# HNF1B chromatin immunoprecipitation versus IgG control in mouse kidney at ZT4

Kidneys from C57BL/6N mice collected four hours after lights-on (ZT4) were crosslinked with formaldehyde, and chromatin was immunoprecipitated with an antibody against the homeodomain transcription factor HNF1B or with non-specific IgG. HNF1B is a key regulator of kidney epithelial gene expression and was found in this study to bind the clock protein BMAL1. Proteins enriched over IgG are candidate partners of HNF1B on chromatin.

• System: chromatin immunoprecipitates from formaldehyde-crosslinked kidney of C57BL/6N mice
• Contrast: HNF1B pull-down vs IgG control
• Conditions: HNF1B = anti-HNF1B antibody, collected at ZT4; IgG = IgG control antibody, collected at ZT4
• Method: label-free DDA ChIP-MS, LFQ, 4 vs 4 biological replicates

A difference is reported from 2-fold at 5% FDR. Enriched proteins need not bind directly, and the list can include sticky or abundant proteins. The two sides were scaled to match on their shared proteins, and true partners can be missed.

Of 3148 proteins tested, 21 were enriched.

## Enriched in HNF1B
gene name,fold
Hnf1a,71x
Hnf1b,49x
Coro1b,48x
Acy3,5.1x
Ppm1b,4.3x
Coro1c,3.7x
Sec23b,3.6x
Vill,3.3x
Nr3c1,2.8x
Sec24c,2x

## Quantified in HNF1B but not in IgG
gene,replicates detected
Mtco2,4/4
Phyhipl,4/4
Trappc5,4/4
Ppp2cb/Ppp2ca,4/4
Chpt1,4/4
Tsg101,4/4
Cyp2f2,4/4
Rhog,4/4
Egfr,4/4
Lgals9,4/4
Niban2,4/4

HNF1A ranks above the bait itself, which fits the known ability of HNF1A and HNF1B to form heterodimers on shared DNA sites. The glucocorticoid receptor is also enriched. Several membrane and trafficking proteins, such as COPII coat subunits, uromodulin and EGFR, are more likely carry-over from the crude chromatin preparation than direct partners.